**Taurine (entries 1 to 222 of 666)**

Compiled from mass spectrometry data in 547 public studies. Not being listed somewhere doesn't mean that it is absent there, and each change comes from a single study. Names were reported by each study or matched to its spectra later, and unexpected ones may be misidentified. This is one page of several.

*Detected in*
blood plasma (Homo sapiens)  54 studies
liver (Mus musculus)  37 studies
blood serum (Homo sapiens)  33 studies
blood serum (Mus musculus)  33 studies
blood plasma (Mus musculus)  25 studies
heart (Mus musculus)  18 studies
feces (Homo sapiens)  13 studies
urine (Homo sapiens)  11 studies
kidney (Mus musculus)  11 studies
lung (Mus musculus)  11 studies
feces (Mus musculus)  11 studies
cecal contents (Mus musculus)  11 studies
skeletal muscle (Mus musculus)  10 studies
brain (Mus musculus)  9 studies
gastrocnemius muscle (Mus musculus)  8 studies
K562 cells (Homo sapiens)  7 studies
bone marrow-derived macrophages (Mus musculus)  7 studies
spleen (Mus musculus)  6 studies
liver (Rattus norvegicus)  6 studies
red blood cells (Homo sapiens)  5 studies
liver (Homo sapiens)  5 studies
cerebrospinal fluid (Homo sapiens)  5 studies
cerebrospinal fluid (Mus musculus)  5 studies
hippocampus (Mus musculus)  5 studies
blood plasma (Rattus norvegicus)  5 studies
feces (microbial community with Homo sapiens)  5 studies
MCF-7 cells (Homo sapiens)  4 studies
left ventricle (Homo sapiens)  4 studies
CD8+ T cells (Mus musculus)  4 studies
urine (Mus musculus)  4 studies
infected red blood cells (Plasmodium falciparum with Homo sapiens)  4 studies
blood serum (Rattus norvegicus)  4 studies
hippocampus (Rattus norvegicus)  4 studies
heart (Rattus norvegicus)  4 studies
HEK293T cells (Homo sapiens)  3 studies
MDA-MB-231 cells (Homo sapiens)  3 studies
saliva (Homo sapiens)  3 studies
skeletal muscle (Homo sapiens)  3 studies
retina (Mus musculus)  3 studies
colon (Mus musculus)  3 studies
cecum (Mus musculus)  3 studies
cortex (Mus musculus)  3 studies
cultured cells (Saccharomyces cerevisiae)  3 studies
feces (microbial community with Mus musculus)  3 studies
uterine fluid (Bos taurus)  2 studies
skeletal muscle (Bos taurus)  2 studies
L1 larva (Caenorhabditis elegans)  2 studies
blood serum (Canis lupus familiaris)  2 studies
larva (Danio rerio)  2 studies
whole body (Drosophila melanogaster)  2 studies
head (Drosophila melanogaster)  2 studies
breast cancer cell lines (Homo sapiens)  2 studies
kidney cancer cell lines (Homo sapiens)  2 studies
liver cancer cell lines (Homo sapiens)  2 studies
prostate cancer cell lines (Homo sapiens)  2 studies
A549 cells (Homo sapiens)  2 studies
pancreas (Homo sapiens)  2 studies
MDA-MB-468 cells (Homo sapiens)  2 studies
AML cell lines (Homo sapiens)  2 studies
fibroblasts (Homo sapiens)  2 studies
multiple myeloma cells (Homo sapiens)  2 studies
platelets (Homo sapiens)  2 studies
CAR T cells (Homo sapiens)  2 studies
U2OS cells (Homo sapiens)  2 studies
brain organoids (Homo sapiens)  2 studies
blood (Homo sapiens)  2 studies
A375 cells (Homo sapiens)  2 studies
right ventricle (Homo sapiens)  2 studies
small intestine (Mus musculus)  2 studies
blood (Mus musculus)  2 studies
thymus (Mus musculus)  2 studies
brown adipose tissue (Mus musculus)  2 studies
embryonic stem cells (Mus musculus)  2 studies
induced pluripotent stem cells (Mus musculus)  2 studies
bone marrow (Mus musculus)  2 studies
placenta (Mus musculus)  2 studies
RAW264.7 cells (Mus musculus)  2 studies
soleus muscle (Mus musculus)  2 studies
small intestine contents (Mus musculus)  2 studies
cecal contents (Mus musculus with Clostridium sporogenes)  2 studies
feces (Mus musculus with Clostridium sporogenes)  2 studies
urine (Mus musculus with Clostridium sporogenes)  2 studies
CD4+ T cells (Mus musculus)  2 studies
peritoneal macrophages (Mus musculus)  2 studies
red blood cells (Mus musculus)  2 studies
cerebral cortex (Mus musculus)  2 studies
microglia (Mus musculus)  2 studies
colon contents (Mus musculus)  2 studies
frontal cortex (Mus musculus)  2 studies
quadriceps muscle (Mus musculus)  2 studies
H9c2 cells (Rattus norvegicus)  2 studies
hypothalamus (Rattus norvegicus)  2 studies
brain (Rattus norvegicus)  2 studies
urine (Rattus norvegicus)  2 studies
right ventricle (Rattus norvegicus)  2 studies
lung (Rattus norvegicus)  2 studies
sea ice (microbial community)  2 studies
seawater (microbial community)  2 studies
eggs (Aedes albopictus)  1 study
whole animal (Aphaenogaster picea)  1 study
merozoites (Babesia divergens)  1 study
blood serum (Bos indicus)  1 study
blood serum (Bos taurus)  1 study
blood plasma (Bos taurus)  1 study
whole organism (Caenorhabditis elegans)  1 study
cultured cells (Candida albicans)  1 study
duodenum (Canis lupus familiaris)  1 study
ileum (Canis lupus familiaris)  1 study
colon (Canis lupus familiaris)  1 study
MDCK cells (Canis lupus familiaris)  1 study
blood plasma (Capra hircus)  1 study
milk (Capra hircus)  1 study
plant tissue (Coptis chinensis)  1 study
whole larva (Danio rerio)  1 study
embryo (Danio rerio)  1 study
brain (Danio rerio)  1 study
eye (Danio rerio)  1 study
fin (Danio rerio)  1 study
heart (Danio rerio)  1 study
intestine (Danio rerio)  1 study
liver (Danio rerio)  1 study
muscle (Danio rerio)  1 study
blood serum (Danio rerio)  1 study
whole body (Drosophila pseudoobscura)  1 study
whole body (Drosophila sechellia)  1 study
whole body (Drosophila simulans)  1 study
cultured cells (Eggerthella lenta)  1 study
fruit (Eriobotrya japonica)  1 study
feces (Felis catus)  1 study
cultured cells (Fusobacterium nucleatum)  1 study
autonomic ganglia cancer cell lines (Homo sapiens)  1 study
biliary tract cancer cell lines (Homo sapiens)  1 study
bone cancer cell lines (Homo sapiens)  1 study
central nervous system cancer cell lines (Homo sapiens)  1 study
endometrium cancer cell lines (Homo sapiens)  1 study
haematopoietic and lymphoid cancer cell lines (Homo sapiens)  1 study
large intestine cancer cell lines (Homo sapiens)  1 study
lung cancer cell lines (Homo sapiens)  1 study
esophagus cancer cell lines (Homo sapiens)  1 study
ovary cancer cell lines (Homo sapiens)  1 study
pancreas cancer cell lines (Homo sapiens)  1 study
pleura cancer cell lines (Homo sapiens)  1 study
salivary gland cancer cell lines (Homo sapiens)  1 study
skin cancer cell lines (Homo sapiens)  1 study
soft tissue cancer cell lines (Homo sapiens)  1 study
stomach cancer cell lines (Homo sapiens)  1 study
thyroid cancer cells (Homo sapiens)  1 study
upper aerodigestive tract cancer cell lines (Homo sapiens)  1 study
urinary tract cancer cells (Homo sapiens)  1 study
infant stool (Homo sapiens)  1 study
tumor-infiltrating myeloid cells (Homo sapiens)  1 study
colon (Homo sapiens)  1 study
natural killer cells (Homo sapiens)  1 study
scalp (Homo sapiens)  1 study
HL-60 cells (Homo sapiens)  1 study
melanoma cells (Homo sapiens)  1 study
sputum (Homo sapiens)  1 study
BeWo cells (Homo sapiens)  1 study
prostate (Homo sapiens)  1 study
bone marrow plasma (Homo sapiens)  1 study
HT-29 cells (Homo sapiens)  1 study
breast milk (Homo sapiens)  1 study
PC-3 cells (Homo sapiens)  1 study
B-cell ALL cell lines (Homo sapiens)  1 study
B-cell lymphoma cell lines (Homo sapiens)  1 study
CML cell lines (Homo sapiens)  1 study
Ewing sarcoma cell lines (Homo sapiens)  1 study
T-cell ALL cell lines (Homo sapiens)  1 study
T-cell lymphoma cell lines (Homo sapiens)  1 study
bile duct cancer cell lines (Homo sapiens)  1 study
chondrosarcoma cell lines (Homo sapiens)  1 study
colorectal cancer cell lines (Homo sapiens)  1 study
endometrial cancer cell lines (Homo sapiens)  1 study
esophageal cancer cell lines (Homo sapiens)  1 study
giant cell tumor cells (Homo sapiens)  1 study
glioma cells (Homo sapiens)  1 study
other leukemia cell lines (Homo sapiens)  1 study
NSCLC cell lines (Homo sapiens)  1 study
small cell lung cancer cells (Homo sapiens)  1 study
Burkitt lymphoma cell lines (Homo sapiens)  1 study
diffuse large B-cell lymphoma cell lines (Homo sapiens)  1 study
Hodgkin lymphoma cell lines (Homo sapiens)  1 study
medulloblastoma cell lines (Homo sapiens)  1 study
melanoma cell lines (Homo sapiens)  1 study
mesothelioma cell lines (Homo sapiens)  1 study
neuroblastoma cell lines (Homo sapiens)  1 study
osteosarcoma cell lines (Homo sapiens)  1 study
ovarian cancer cell lines (Homo sapiens)  1 study
pancreatic cancer cell lines (Homo sapiens)  1 study
skin fibroblasts (Homo sapiens)  1 study
HTR-8/SVneo cells (Homo sapiens)  1 study
blood serum (Homo sapiens with Plasmodium falciparum)  1 study
OVCAR-8 cells (Homo sapiens)  1 study
NCI/ADR-RES cells (Homo sapiens)  1 study
jejunum lumen (Homo sapiens)  1 study
8988T cells (Homo sapiens)  1 study
melanoma xenograft tumor (Homo sapiens with Mus musculus)  1 study
blood platelets (Homo sapiens)  1 study
HK-2 cells (Homo sapiens)  1 study
786-O cells (Homo sapiens)  1 study
786-M1A cells (Homo sapiens)  1 study
786-M2A cells (Homo sapiens)  1 study
HOG cells (Homo sapiens)  1 study
midbrain organoids (Homo sapiens)  1 study
intestinal lumen (Homo sapiens)  1 study
stool (Homo sapiens)  1 study
neutrophils (Homo sapiens)  1 study
thyroid (Homo sapiens)  1 study
fallopian tube epithelial cells (Homo sapiens)  1 study
ovarian cancer cells (Homo sapiens)  1 study
UOK262 cells (Homo sapiens)  1 study
A549 cells (Homo sapiens with Rickettsia parkeri)  1 study
amniotic fluid (Homo sapiens)  1 study
prostate tumor xenograft (Homo sapiens with Mus musculus)  1 study
peripheral blood mononuclear cells (Homo sapiens)  1 study
tumor-associated myeloid cells (Homo sapiens)  1 study
colorectal cancer cells (Homo sapiens)  1 study
esophagus (Homo sapiens)  1 study
KURAMOCHI cells (Homo sapiens)  1 study
cortical organoids (Homo sapiens)  1 study
feces (Homo sapiens with Campylobacter)  1 study
primary tumor (Homo sapiens)  1 study